== Proteome changes in human HT-1080 fibrosarcoma cells treated with the GPX4 inhibitor RSL3 [1-467 of 935] ==

RSL3 covalently inhibits glutathione peroxidase 4 (GPX4), the enzyme that detoxifies phospholipid hydroperoxides. Blocking GPX4 lets lipid peroxides build up and triggers ferroptosis, an iron-dependent form of cell death. HT-1080 fibrosarcoma cells, which are highly sensitive to ferroptosis, were treated with RSL3 for 24 h and compared with cells given the DMSO vehicle.

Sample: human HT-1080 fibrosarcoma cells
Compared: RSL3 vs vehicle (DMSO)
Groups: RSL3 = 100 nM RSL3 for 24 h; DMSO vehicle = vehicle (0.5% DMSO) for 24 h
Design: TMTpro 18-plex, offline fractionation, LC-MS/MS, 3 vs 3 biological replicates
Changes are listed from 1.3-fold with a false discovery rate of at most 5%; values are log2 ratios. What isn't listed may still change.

Of 8850 proteins tested, 615 were higher and 320 lower in “RSL3” than in “DMSO vehicle”.

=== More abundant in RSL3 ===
GCNT3 – Beta-1,3-galactosyl-O-glycosyl-glycoprotein beta-1,6-N-acetylglucosaminyltransferase 3 [+2.9]
HMOX1 – Heme oxygenase 1 [+2.2]
C1S – Complement C1s subcomponent [+2.2]
CEMIP – Cell migration-inducing and hyaluronan-binding protein [+2.1]
ABHD4 – (Lyso)-N-acylphosphatidylethanolamine lipase [+1.8]
AKR1C1 – Aldo-keto reductase family 1 member C1 [+1.8]
SQSTM1 – Sequestosome-1 [+1.8]
CA9 – Carbonic anhydrase 9 [+1.8]
APOL1 – Isoform of O14791, Apolipoprotein L1 [+1.6]
TXNIP – Thioredoxin-interacting protein [+1.6]
SQLE – Squalene monooxygenase [+1.5]
CLU – Clusterin [+1.5]
NDRG1 – Protein NDRG1 [+1.4]
TMEM59 – Transmembrane protein 59 [+1.4]
EDIL3 – EGF-like repeat and discoidin I-like domain-containing protein 3 [+1.3]
TNFSF9 – Tumor necrosis factor ligand superfamily member 9 [+1.3]
SLC2A3 – Solute carrier family 2, facilitated glucose transporter member 3 [+1.3]
RNF144A – E3 ubiquitin-protein ligase RNF144A [+1.3]
SRPX2 – Sushi repeat-containing protein SRPX2 [+1.3]
EGFL7 – Epidermal growth factor-like protein 7 [+1.3]
B4GALNT1 – Beta-1,4 N-acetylgalactosaminyltransferase 1 [+1.3]
PTGS2 – Prostaglandin G/H synthase 2 [+1.3]
INHBA – Inhibin beta A chain [+1.2]
LIPG – Endothelial lipase [+1.2]
BNIP3 – BCL2/adenovirus E1B 19 kDa protein-interacting protein 3 [+1.2]
IFNGR1 – Interferon gamma receptor 1 [+1.2]
GPNMB – Isoform of Q14956, Glycoprotein nmb [+1.2]
NFAT5 – Isoform of O94916, Nuclear factor of activated T cells 5 [+1.2]
HSPA1B – Isoform of P0DMV9, Heat shock 70 kDa protein 1B [+1.2]
RNF19B – E3 ubiquitin-protein ligase RNF19B [+1.2]
MSMO1 – Methylsterol monooxygenase 1 [+1.2]
SOD2 – Superoxide dismutase [Mn], mitochondrial [+1.2]
UBL3 – Ubiquitin-like protein 3 [+1.2]
FDFT1 – Squalene synthase [+1.2]
RIT1 – GTP-binding protein Rit1 [+1.2]
NRCAM – Neuronal cell adhesion molecule [+1.1]
AKR1C3 – Isoform of P42330, Aldo-keto reductase family 1 member C3 [+1.1]
PCOLCE2 – Procollagen C-endopeptidase enhancer 2 [+1.1]
COMP – Cartilage oligomeric matrix protein [+1.1]
CD83 – CD83 antigen [+1.1]
OSGIN1 – Oxidative stress-induced growth inhibitor 1 [+1.1]
CA12 – Carbonic anhydrase 12 [+1.1]
PMEPA1 – Protein TMEPAI [+1.0]
MMP2 – 72 kDa type IV collagenase [+1.0]
TIMP2 – Metalloproteinase inhibitor 2 [+1.0]
TGFB1 – Isoform of P01137, Transforming growth factor beta [+1.0]
STC2 – Stanniocalcin-2 [+1.0]
OLFML3 – Olfactomedin-like protein 3 [+1.0]
HMGCS1 – Hydroxymethylglutaryl-CoA synthase, cytoplasmic [+1.0]
SARAF – Isoform of Q96BY9, Store-operated calcium entry-associated regulatory factor [+1.0]
FAM162A – Isoform of Q96A26, Family with sequence similarity 162 member A [+1.0]
NDUFB2 – NADH dehydrogenase [ubiquinone] 1 beta subcomplex subunit 2, mitochondrial [+0.9]
SLC25A29 – Mitochondrial basic amino acids transporter [+0.9]
ADAMTSL4 – ADAMTS-like protein 4 [+0.9]
SYT11 – Synaptotagmin-11 [+0.9]
FZD7 – Frizzled-7 [+0.9]
GOLM2 – Protein GOLM2 [+0.9]
VASN – Vasorin [+0.9]
FAR1 – Fatty acyl-CoA reductase 1 [+0.9]
BTN3A2 – Butyrophilin subfamily 3 member A2 [+0.9]
SPOCK1 – Testican-1 [+0.9]
NDFIP1 – NEDD4 family-interacting protein 1 [+0.9]
ABCB6 – ATP-binding cassette sub-family B member 6 [+0.9]
IL6R – Interleukin-6 receptor subunit alpha [+0.9]
IRAK2 – Interleukin-1 receptor-associated kinase-like 2 [+0.9]
GNG11 – Guanine nucleotide-binding protein G(I)/G(S)/G(O) subunit gamma-11 [+0.9]
MGAT4B – Alpha-1,3-mannosyl-glycoprotein 4-beta-N-acetylglucosaminyltransferase B [+0.9]
OSMR – Oncostatin-M-specific receptor subunit beta [+0.8]
ZFP36 – Isoform of P26651, mRNA decay activator protein ZFP36 [+0.8]
ZFAND2A – Isoform of Q8N6M9, Zinc finger AN1-type containing 2A [+0.8]
LHFPL2 – LHFPL tetraspan subfamily member 2 protein [+0.8]
SC5D – Lathosterol oxidase [+0.8]
DNER – Delta and Notch-like epidermal growth factor-related receptor [+0.8]
GCLC – Glutamate--cysteine ligase catalytic subunit [+0.8]
SORBS1 – Sorbin and SH3 domain-containing protein 1 [+0.8]
NBPF1 – NBPF family member NBPF1 [+0.8]
LAPTM4A – Lysosomal-associated transmembrane protein 4A [+0.8]
PBXIP1 – Pre-B-cell leukemia transcription factor-interacting protein 1 [+0.8]
PMAIP1 – Phorbol-12-myristate-13-acetate-induced protein 1 [+0.8]
MAN1A1 – Mannosyl-oligosaccharide 1,2-alpha-mannosidase IA [+0.8]
GEM – GTP-binding protein GEM [+0.8]
COL6A3 – Collagen alpha-3(VI) chain [+0.8]
PCDHGB3 – Protocadherin gamma-B3 [+0.8]
DHCR24 – Delta(24)-sterol reductase [+0.8]
KCT2 – Keratinocyte-associated transmembrane protein 2 [+0.8]
EPHX1 – Epoxide hydrolase 1 [+0.8]
SLC17A5 – Sialin [+0.8]
SLC7A11 – Cystine/glutamate transporter [+0.8]
ITPR1 – Isoform of Q14643, Inositol 1,4,5-trisphosphate receptor [+0.8]
NXPE3 – NXPE family member 3 [+0.8]
STC1 – Stanniocalcin-1 [+0.8]
BACE2 – Beta-secretase 2 [+0.8]
SLC25A52 – Isoform of Q3SY17, Solute carrier family 25 member 52 [+0.8]
TNFRSF10B – Tumor necrosis factor receptor superfamily member 10B [+0.8]
BBC3 – Bcl-2-binding component 3, isoforms 1/2 [+0.8]
VEGFC – Vascular endothelial growth factor C [+0.8]
CERK – Ceramide kinase [+0.8]
SEL1L3 – Protein sel-1 homolog 3 [+0.8]
GPC1 – Glypican-1 [+0.7]
TCP11L2 – T-complex protein 11-like protein 2 [+0.7]
ACVR1 – Activin receptor type-1 [+0.7]
DEGS1 – Sphingolipid delta(4)-desaturase DES1 [+0.7]
SERPINE1 – Plasminogen activator inhibitor 1 [+0.7]
ALDOC – Fructose-bisphosphate aldolase C [+0.7]
ACVR2A – Activin receptor type-2A [+0.7]
H2AX – Histone H2AX [+0.7]
B4GALT5 – Beta-1,4-galactosyltransferase 5 [+0.7]
HLA-B – HLA class I histocompatibility antigen, B alpha chain [+0.7]
TMEM160 – Transmembrane protein 160 [+0.7]
LAMP2 – Lysosome-associated membrane glycoprotein 2 [+0.7]
ADGRG1 – Adhesion G-protein coupled receptor G1 [+0.7]
HECW2 – Isoform of Q9P2P5, HECT-type E3 ubiquitin transferase [+0.7]
GGT1 – Glutathione hydrolase 1 proenzyme [+0.7]
HSPB8 – Heat shock protein beta-8 [+0.7]
TSPAN3 – Tetraspanin-3 [+0.7]
PLEKHO1 – Pleckstrin homology domain-containing family O member 1 [+0.7]
HBP1 – HMG box-containing protein 1 [+0.7]
ATRAID – All-trans retinoic acid-induced differentiation factor [+0.7]
GCNT2 – N-acetyllactosaminide beta-1,6-N-acetylglucosaminyl-transferase [+0.7]
ABHD5 – 1-acylglycerol-3-phosphate O-acyltransferase ABHD5 [+0.7]
PLEKHB2 – Isoform of Q96CS7, Pleckstrin homology domain containing B2 [+0.7]
HIF1A – Isoform of Q16665, Hypoxia-inducible factor 1-alpha [+0.7]
ITGA2 – Integrin alpha-2 [+0.7]
CLSTN1 – Calsyntenin-1 [+0.7]
SERINC1 – Serine incorporator 1 [+0.7]
TAPBP – Isoform of O15533, Tapasin [+0.7]
CD276 – CD276 antigen [+0.7]
APLP2 – Amyloid beta precursor like protein 2 [+0.7]
SRXN1 – Sulfiredoxin-1 [+0.7]
OGN – Mimecan [+0.7]
RELT – Tumor necrosis factor receptor superfamily member 19L [+0.7]
ANKRD10 – Ankyrin repeat domain-containing protein 10 [+0.7]
FZD8 – Frizzled-8 [+0.7]
NPR2 – Isoform of P20594, Guanylate cyclase [+0.7]
GCLM – Glutamate--cysteine ligase regulatory subunit [+0.7]
SCARB2 – Lysosome membrane protein 2 [+0.7]
PFKFB4 – 6-phosphofructo-2-kinase/fructose-2,6-bisphosphatase 4 [+0.7]
RGN – Regucalcin [+0.7]
WBP1L – WW domain binding protein 1-like [+0.7]
PCDHGC3 – Protocadherin gamma-C3 [+0.7]
PTPRU – Receptor-type tyrosine-protein phosphatase U [+0.7]
KIAA1217 – Sickle tail protein homolog [+0.7]
EMC10 – Isoform of Q5UCC4, ER membrane protein complex subunit 10 [+0.7]
HDAC5 – Histone deacetylase 5 [+0.7]
TIMP1 – Metalloproteinase inhibitor 1 [+0.7]
FTL – Ferritin light chain [+0.7]
LSS – Lanosterol synthase [+0.7]
CPT1A – Carnitine O-palmitoyltransferase 1, liver isoform [+0.7]
CD55 – Complement decay-accelerating factor [+0.7]
IFNAR2-IL10RB – readthrough, Fibronectin type-III domain-containing protein [+0.7]
TMEM51 – Transmembrane protein 51 [+0.7]
PPM1L – Protein phosphatase 1L [+0.6]
HSPA5 – Endoplasmic reticulum chaperone BiP [+0.6]
B2M – Beta-2-microglobulin [+0.6]
PNPLA8 – Calcium-independent phospholipase A2-gamma [+0.6]
SLC35B2 – Adenosine 3'-phospho 5'-phosphosulfate transporter 1 [+0.6]
FAM8A1 – Protein FAM8A1 [+0.6]
C11orf96 – Uncharacterized protein C11orf96 [+0.6]
LDAF1 – Lipid droplet assembly factor 1 [+0.6]
C18orf32 – UPF0729 protein C18orf32 [+0.6]
ERG28 – Ergosterol biosynthetic protein 28 homolog [+0.6]
JOSD2 – Josephin-2 [+0.6]
KLHL21 – Kelch-like protein 21 [+0.6]
TPBG – Trophoblast glycoprotein [+0.6]
TMEM17 – Transmembrane protein 17 [+0.6]
LTBP1 – Latent-transforming growth factor beta-binding protein 1 [+0.6]
CYB5R1 – NADH-cytochrome b5 reductase 1 [+0.6]
MMP14 – Matrix metalloproteinase-14 [+0.6]
GBA1 – Isoform of P04062, Glucosylceramidase [+0.6]
PHTF1 – Protein PHTF1 [+0.6]
HLA-A – HLA class I histocompatibility antigen, A alpha chain [+0.6]
RHOB – Rho-related GTP-binding protein RhoB [+0.6]
CCDC126 – Coiled-coil domain-containing protein 126 [+0.6]
DYNC1I1 – Cytoplasmic dynein 1 intermediate chain 1 [+0.6]
MLLT11 – Protein AF1q [+0.6]
PCCA – Propionyl-CoA carboxylase alpha chain, mitochondrial [+0.6]
CADM1 – Isoform of Q9BY67, Cell adhesion molecule 1 [+0.6]
ARLN – Sarcoplasmic/endoplasmic reticulum calcium ATPase regulator ARLN [+0.6]
SRPX – Sushi repeat-containing protein SRPX [+0.6]
COQ7 – NADPH-dependent 3-demethoxyubiquinone 3-hydroxylase, mitochondrial [+0.6]
DHCR7 – Isoform of Q9UBM7, 7-dehydrocholesterol reductase [+0.6]
THBS4 – Thrombospondin-4 [+0.6]
TSPAN10 – Isoform of Q9H1Z9, Tetraspanin 10 [+0.6]
VGF – Neurosecretory protein VGF [+0.6]
SLC25A1 – Tricarboxylate transport protein, mitochondrial [+0.6]
HLA-C – HLA class I histocompatibility antigen, C alpha chain [+0.6]
LOXL1 – Lysyl oxidase homolog 1 [+0.6]
LRP12 – Low-density lipoprotein receptor-related protein 12 [+0.6]
TAPBPL – Tapasin-related protein [+0.6]
LRP10 – Low-density lipoprotein receptor-related protein 10 [+0.6]
MEGF8 – Multiple epidermal growth factor-like domains protein 8 [+0.6]
NFE2L1 – Endoplasmic reticulum membrane sensor NFE2L1 [+0.6]
FGFRL1 – Fibroblast growth factor receptor-like 1 [+0.6]
CCPG1 – Cell cycle progression protein 1 [+0.6]
MICA – MHC class I polypeptide-related sequence A [+0.6]
PANX1 – Pannexin-1 [+0.6]
RNF145 – RING finger protein 145 [+0.6]
P4HA2 – Prolyl 4-hydroxylase subunit alpha-2 [+0.6]
SELENOI – Ethanolaminephosphotransferase 1 [+0.6]
PHB1 – Prohibitin 1 [+0.6]
MFAP3 – Microfibril-associated glycoprotein 3 [+0.6]
SERPINE2 – Glia-derived nexin [+0.6]
RNF26 – E3 ubiquitin-protein ligase RNF26 [+0.6]
TMEM53 – Transmembrane protein 53 [+0.6]
PDGFRB – Platelet-derived growth factor receptor beta [+0.6]
CELSR3 – Cadherin EGF LAG seven-pass G-type receptor 3 [+0.6]
GPR161 – Isoform of Q8N6U8, G protein-coupled receptor 161 [+0.6]
DDIT4 – DNA damage-inducible transcript 4 protein [+0.6]
HSPG2 – Basement membrane-specific heparan sulfate proteoglycan core protein [+0.6]
EFEMP2 – EGF-containing fibulin-like extracellular matrix protein 2 [+0.6]
SREBF2 – Sterol regulatory element-binding protein 2 [+0.6]
FBN1 – Fibrillin-1 [+0.6]
PIGQ – Phosphatidylinositol N-acetylglucosaminyltransferase subunit Q [+0.6]
SMURF1 – E3 ubiquitin-protein ligase SMURF1 [+0.6]
MGAT5 – Alpha-1,6-mannosylglycoprotein 6-beta-N-acetylglucosaminyltransferase A [+0.6]
ASPH – Aspartyl/asparaginyl beta-hydroxylase [+0.6]
WNT5A – Protein Wnt-5a [+0.6]
ITGAV – Integrin alpha-V [+0.6]
DDOST – Dolichyl-diphosphooligosaccharide--protein glycosyltransferase 48 kDa subunit [+0.6]
IREB2 – Iron-responsive element-binding protein 2 [+0.6]
LRP4 – Low-density lipoprotein receptor-related protein 4 [+0.6]
ATP5MG – ATP synthase F(0) complex subunit g, mitochondrial [+0.6]
THEM6 – Protein THEM6 [+0.6]
BGN – Biglycan [+0.6]
CD109 – CD109 antigen [+0.6]
TMED9 – Transmembrane emp24 domain-containing protein 9 [+0.6]
AIG1 – Androgen-induced gene 1 protein [+0.6]
CHPF2 – Chondroitin sulfate glucuronyltransferase [+0.6]
PDIA3 – Protein disulfide-isomerase A3 [+0.6]
PEX13 – Peroxisomal membrane protein PEX13 [+0.6]
LAMB2 – Laminin subunit beta-2 [+0.6]
NPC1 – NPC intracellular cholesterol transporter 1 [+0.6]
ADIPOR1 – Adiponectin receptor protein 1 [+0.6]
EXD2 – Exonuclease 3'-5' domain-containing protein 2 [+0.6]

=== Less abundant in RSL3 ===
TYMS – Thymidylate synthase [-1.2]
SELENOH – Selenoprotein H [-1.2]
S100A2 – Protein S100-A2 [-1.1]
TMBIM6 – Bax inhibitor 1 [-1.0]
NTHL1 – Endonuclease III-like protein 1 [-0.9]
FBXO5 – F-box only protein 5 [-0.9]
GPX4 – Phospholipid hydroperoxide glutathione peroxidase GPX4 [-0.9]
PCLAF – PCNA-associated factor [-0.9]
CKS1B – Cyclin-dependent kinases regulatory subunit 1 [-0.9]
CLSPN – Claspin [-0.9]
SLBP – Isoform of Q14493, Stem-loop binding protein [-0.9]
TACC3 – Transforming acidic coiled-coil-containing protein 3 [-0.8]
TPX2 – Targeting protein for Xklp2 [-0.8]
CCNB1 – G2/mitotic-specific cyclin-B1 [-0.8]
COA4 – Cytochrome c oxidase assembly factor 4 homolog, mitochondrial [-0.8]
RRM2 – Ribonucleoside-diphosphate reductase subunit M2 [-0.8]
ESM1 – Endothelial cell-specific molecule 1 [-0.8]
UBXN2B – UBX domain-containing protein 2B [-0.8]
TIPIN – TIMELESS-interacting protein [-0.8]
TRIM14 – Tripartite motif-containing protein 14 [-0.8]
BIRC5 – Baculoviral IAP repeat-containing protein 5 [-0.8]
FGF1 – Fibroblast growth factor 1 [-0.8]
DPYD – Dihydropyrimidine dehydrogenase [NADP(+)] [-0.8]
ARHGAP29 – Rho GTPase-activating protein 29 [-0.8]
IVNS1ABP – Influenza virus NS1A-binding protein [-0.8]
DLGAP5 – Disks large-associated protein 5 [-0.8]
CKAP2L – Cytoskeleton-associated protein 2-like [-0.8]
WNK4 – Serine/threonine-protein kinase WNK4 [-0.8]
KIAA0586 – Isoform of Q9BVV6, KIAA0586 [-0.8]
ECT2 – Protein ECT2 [-0.7]
THAP6 – THAP domain-containing protein 6 [-0.7]
CDC6 – Cell division control protein 6 homolog [-0.7]
LGALS1 – Galectin-1 [-0.7]
MPP4 – MAGUK p55 subfamily member 4 [-0.7]
CDC42EP1 – Cdc42 effector protein 1 [-0.7]
PEAR1 – Platelet endothelial aggregation receptor 1 [-0.7]
RAD51AP1 – RAD51-associated protein 1 [-0.7]
RACGAP1 – Rac GTPase-activating protein 1 [-0.7]
UAP1 – UDP-N-acetylhexosamine pyrophosphorylase [-0.7]
PROSER2 – Proline and serine-rich protein 2 [-0.7]
ANLN – Anillin [-0.7]
AP1AR – AP-1 complex-associated regulatory protein [-0.7]
SHCBP1 – SHC SH2 domain-binding protein 1 [-0.7]
PNMA2 – Paraneoplastic antigen Ma2 [-0.7]
BUB1 – Mitotic checkpoint serine/threonine-protein kinase BUB1 [-0.7]
SPDL1 – Protein Spindly [-0.7]
SMTN – Smoothelin [-0.7]
TGFB1I1 – Transforming growth factor beta-1-induced transcript 1 protein [-0.7]
HGS – Isoform of O14964, Hepatocyte growth factor-regulated tyrosine kinase substrate [-0.7]
CAPN15 – Calpain-15 [-0.7]
RAD18 – E3 ubiquitin-protein ligase RAD18 [-0.7]
FHL2 – Four and a half LIM domains protein 2 [-0.7]
UACA – Uveal autoantigen with coiled-coil domains and ankyrin repeats [-0.7]
ESCO2 – N-acetyltransferase ESCO2 [-0.7]
CBX1 – Chromobox protein homolog 1 [-0.6]
INCENP – Inner centromere protein [-0.6]
TPD52L2 – Tumor protein D54 [-0.6]
ALDH1A3 – Retinaldehyde dehydrogenase 3 [-0.6]
FABP4 – Fatty acid-binding protein, adipocyte [-0.6]
TIMELESS – Protein timeless homolog [-0.6]
ANKRD13A – Ankyrin repeat domain-containing protein 13A [-0.6]
KIF23 – Isoform of Q02241, Kinesin-like protein [-0.6]
POLE3 – DNA polymerase epsilon subunit 3 [-0.6]
CDC20 – Cell division cycle protein 20 homolog [-0.6]
CHURC1 – Protein Churchill [-0.6]
NPLOC4 – Isoform of Q8TAT6, NPL4 homolog, ubiquitin recognition factor [-0.6]
TAGLN3 – Transgelin-3 [-0.6]
M6PR – Cation-dependent mannose-6-phosphate receptor [-0.6]
POLR3F – Isoform of Q9H1D9, DNA-directed RNA polymerase III subunit RPC6 [-0.6]
CNN2 – Isoform of Q99439, Calponin [-0.6]
STAM – Signal transducing adapter molecule 1 [-0.6]
CAMK2N1 – Calcium/calmodulin-dependent protein kinase II inhibitor 1 [-0.6]
TGM2 – Protein-glutamine gamma-glutamyltransferase 2 [-0.6]
CBS – Cystathionine beta-synthase [-0.6]
GPRC5A – Retinoic acid-induced protein 3 [-0.6]
CALD1 – Caldesmon [-0.6]
ACTN3 – Alpha-actinin-3 [-0.6]
SNX7 – Sorting nexin-7 [-0.6]
FANCD2 – Fanconi anemia group D2 protein [-0.6]
PPM1E – Protein phosphatase 1E [-0.6]
KNSTRN – Small kinetochore-associated protein [-0.6]
RMI2 – RecQ-mediated genome instability protein 2 [-0.6]
PRR9 – Proline-rich protein 9 [-0.6]
CENPF – Centromere protein F [-0.6]
ZNF703 – Zinc finger protein 703 [-0.6]
SNX5 – Sorting nexin-5 [-0.6]
TESMIN – Tesmin [-0.6]
USP26 – Ubiquitin carboxyl-terminal hydrolase 26 [-0.6]
MYPN – Isoform of Q86TC9, Myopalladin [-0.6]
TAGLN – Transgelin [-0.6]
DPH1 – 2-(3-amino-3-carboxypropyl)histidine synthase subunit 1 [-0.6]
FANCE – Fanconi anemia group E protein [-0.6]
PSRC1 – Proline/serine-rich coiled-coil protein 1 [-0.6]
SNX3 – Sorting nexin-3 [-0.6]
CDK2 – Cyclin-dependent kinase 2 [-0.6]
UHRF1 – E3 ubiquitin-protein ligase UHRF1 [-0.6]
CENPE – Centromere-associated protein E [-0.6]
PPAT – Amidophosphoribosyltransferase [-0.6]
CCNA2 – Cyclin-A2 [-0.6]
CCDC15 – Isoform of Q0P6D6, Coiled-coil domain containing 15 [-0.6]
CCDC14 – Coiled-coil domain-containing protein 14 [-0.6]
CIP2A – Protein CIP2A [-0.6]
ELP3 – Elongator complex protein 3 [-0.6]
MYBL2 – Myb-related protein B [-0.6]
UBR7 – Putative E3 ubiquitin-protein ligase UBR7 [-0.6]
ZFYVE21 – Zinc finger FYVE domain-containing protein 21 [-0.6]
ZYX – Zyxin [-0.6]
NUSAP1 – Nucleolar and spindle-associated protein 1 [-0.6]
MILR1 – Allergin-1 [-0.6]
MAP7D3 – MAP7 domain-containing protein 3 [-0.6]
MCM10 – Protein MCM10 homolog [-0.6]
NHERF2 – Na(+)/H(+) exchange regulatory cofactor NHE-RF2 [-0.6]
LMO7 – Isoform of Q8WWI1, LIM domain 7 [-0.6]
HMMR – Hyaluronan mediated motility receptor [-0.5]
SGO2 – Shugoshin 2 [-0.5]
UBE2C – Ubiquitin-conjugating enzyme E2 C [-0.5]
AEBP2 – Zinc finger protein AEBP2 [-0.5]
TRIAP1 – TP53-regulated inhibitor of apoptosis 1 [-0.5]
CDCA2 – Cell division cycle-associated protein 2 [-0.5]
TOP2A – DNA topoisomerase 2-alpha [-0.5]
TBC1D9 – TBC1 domain family member 9 [-0.5]
ACTB – Isoform of P60709, Actin beta [-0.5]
OBI1 – ORC ubiquitin ligase 1 [-0.5]
NET1 – Neuroepithelial cell-transforming gene 1 protein [-0.5]
LEF1 – Lymphoid enhancer-binding factor 1 [-0.5]
KIF22 – Kinesin-like protein KIF22 [-0.5]
GLUL – Isoform of P15104, Glutamine synthetase [-0.5]
RRM2B – Ribonucleoside-diphosphate reductase subunit M2 B [-0.5]
NRIP1 – Nuclear receptor-interacting protein 1 [-0.5]
POLE2 – DNA polymerase epsilon subunit 2 [-0.5]
SNAPC1 – snRNA-activating protein complex subunit 1 [-0.5]
PRC1 – Protein regulator of cytokinesis 1 [-0.5]
MKI67 – Proliferation marker protein Ki-67 [-0.5]
MIS18BP1 – Mis18-binding protein 1 [-0.5]
POLR3K – DNA-directed RNA polymerase III subunit RPC10 [-0.5]
NF2 – Merlin [-0.5]
CDC42EP2 – Cdc42 effector protein 2 [-0.5]
GTSE1 – G2 and S phase-expressed protein 1 [-0.5]
CEP72 – Centrosomal protein of 72 kDa [-0.5]
PMM1 – Phosphomannomutase 1 [-0.5]
ANKRD13D – Ankyrin repeat domain-containing protein 13D [-0.5]
POLR3G – DNA-directed RNA polymerase III subunit RPC7 [-0.5]
APEX2 – DNA-(apurinic or apyrimidinic site) endonuclease 2 [-0.5]
USP1 – Ubiquitin carboxyl-terminal hydrolase 1 [-0.5]
KNL1 – Outer kinetochore KNL1 complex subunit KNL1 [-0.5]
AXL – Tyrosine-protein kinase receptor UFO [-0.5]
BMAL2 – Basic helix-loop-helix ARNT-like protein 2 [-0.5]
PRIM1 – Isoform of P49642, DNA primase [-0.5]
SLF1 – SMC5-SMC6 complex localization factor protein 1 [-0.5]
NOPCHAP1 – NOP protein chaperone 1 [-0.5]
ORC6 – Origin recognition complex subunit 6 [-0.5]
CCDC50 – Coiled-coil domain-containing protein 50 [-0.5]
IVL – Involucrin [-0.5]
POMP – Proteasome maturation protein [-0.5]
CFAP45 – Cilia- and flagella-associated protein 45 [-0.5]
GPX1 – Glutathione peroxidase 1 [-0.5]
TLE4 – Transducin-like enhancer protein 4 [-0.5]
ELF2 – ETS-related transcription factor Elf-2 [-0.5]
FLI1 – Isoform of Q01543, Fli-1 proto-oncogene, ETS transcription factor [-0.5]
SPC25 – Kinetochore protein Spc25 [-0.5]
BARD1 – BRCA1-associated RING domain protein 1 [-0.5]
CDR2 – Cerebellar degeneration-related protein 2 [-0.5]
POLD3 – DNA polymerase delta subunit 3 [-0.5]
HELLS – Isoform of Q9NRZ9, Helicase, lymphoid specific [-0.5]
MAK16 – Protein MAK16 homolog [-0.5]
RNF138 – E3 ubiquitin-protein ligase RNF138 [-0.5]
CCDC85C – Coiled-coil domain-containing protein 85C [-0.5]
STEAP1 – STEAP1 protein [-0.5]
CCBE1 – Collagen and calcium-binding EGF domain-containing protein 1 [-0.5]
POLE – DNA polymerase epsilon catalytic subunit A [-0.5]
CHEK1 – Serine/threonine-protein kinase Chk1 [-0.5]
CCNE2 – G1/S-specific cyclin-E2 [-0.5]
GRPEL2 – GrpE protein homolog 2, mitochondrial [-0.5]
SKA3 – Spindle and kinetochore-associated protein 3 [-0.5]
SKA2 – Spindle and kinetochore-associated protein 2 [-0.5]
PALM2AKAP2 – PALM2-AKAP2 fusion protein [-0.5]
AKAP12 – A-kinase anchor protein 12 [-0.5]
DHFR – Dihydrofolate reductase [-0.5]
HJURP – Holliday junction recognition protein [-0.5]
SNX6 – Sorting nexin-6 [-0.5]
VTI1A – Vesicle transport through interaction with t-SNAREs homolog 1A [-0.5]
ATAD2 – ATPase family AAA domain-containing protein 2 [-0.5]
RFWD3 – E3 ubiquitin-protein ligase RFWD3 [-0.5]
CDC7 – Cell division cycle 7-related protein kinase [-0.5]
STK3 – Serine/threonine-protein kinase 3 [-0.5]
SCAMP1 – Secretory carrier-associated membrane protein 1 [-0.5]
CDCA3 – Cell division cycle-associated protein 3 [-0.5]
SPA17 – Sperm surface protein Sp17 [-0.5]
FEZ2 – Fasciculation and elongation protein zeta-2 [-0.5]
DCTPP1 – dCTP pyrophosphatase 1 [-0.5]
PLAT – Isoform of P00750, t-plasminogen activator [-0.5]
CCNL2 – Cyclin-L2 [-0.5]
DCK – Isoform of P27707, Deoxycytidine kinase [-0.5]
PLK1 – Serine/threonine-protein kinase PLK1 [-0.5]
ZHX3 – Zinc fingers and homeoboxes protein 3 [-0.5]
RBBP8 – Isoform of Q99708, DNA endonuclease RBBP8 [-0.5]
BNIP2 – Isoform of Q12982, BCL2 interacting protein 2 [-0.5]
PAK3 – Serine/threonine-protein kinase PAK 3 [-0.5]
CUEDC2 – CUE domain-containing protein 2 [-0.5]
POLE4 – DNA polymerase epsilon subunit 4 [-0.5]
NDC80 – Kinetochore protein NDC80 homolog [-0.5]
EEA1 – Early endosome antigen 1 [-0.5]
TMA16 – Isoform of Q96EY4, Translation machinery-associated protein 16 [-0.5]
PHLDB2 – Pleckstrin homology-like domain family B member 2 [-0.5]
NUF2 – Kinetochore protein Nuf2 [-0.5]
TEX30 – Testis-expressed protein 30 [-0.5]
ZNF593 – Zinc finger protein 593 [-0.5]
BUB1B – Mitotic checkpoint serine/threonine-protein kinase BUB1 beta [-0.5]
ANKFY1 – Rabankyrin-5 [-0.5]
STAM2 – Signal transducing adapter molecule 2 [-0.4]
CIT – Citron Rho-interacting kinase [-0.4]
ABCE1 – ATP-binding cassette sub-family E member 1 [-0.4]
SH3BP5L – SH3 domain-binding protein 5-like [-0.4]
CCDC9B – Coiled-coil domain-containing protein 9B [-0.4]
TBC1D30 – TBC1 domain family member 30 [-0.4]
SCLT1 – Sodium channel and clathrin linker 1 [-0.4]
TJP2 – Tight junction protein 2 [-0.4]
ZNF827 – Isoform of Q17R98, Zinc finger protein 827 [-0.4]
SATB1 – DNA-binding protein SATB1 [-0.4]
ANKRD27 – Ankyrin repeat domain-containing protein 27 [-0.4]
POLA1 – Isoform of P09884, DNA polymerase [-0.4]
CKAP2 – Cytoskeleton-associated protein 2 [-0.4]
KIFC1 – Kinesin-like protein KIFC1 [-0.4]
ZFYVE9 – Zinc finger FYVE domain-containing protein 9 [-0.4]
NUFIP1 – FMR1-interacting protein NUFIP1 [-0.4]
CDC37 – Hsp90 co-chaperone Cdc37 [-0.4]
CLIC3 – Chloride intracellular channel protein 3 [-0.4]
RIN2 – Ras and Rab interactor 2 [-0.4]
DIAPH3 – Protein diaphanous homolog 3 [-0.4]
CALM2 – Calmodulin-2 [-0.4]
KIF11 – Kinesin-like protein KIF11 [-0.4]
RNF4 – E3 ubiquitin-protein ligase RNF4 [-0.4]
CKS2 – Cyclin-dependent kinases regulatory subunit 2 [-0.4]

GPX4 itself falls, in line with RSL3-induced loss of its target, and the selenoprotein SELENOH also decreases. Oxidative stress and NRF2-responsive proteins rise (HMOX1, AKR1C1, SQSTM1), as do hypoxia-associated proteins (CA9, NDRG1, BNIP3, SLC2A3). Many proliferation proteins drop (CCNB1, TPX2, BIRC5, RRM2, CDC20), which points to slowed growth, so part of this response is a general stress signature rather than one specific to ferroptosis.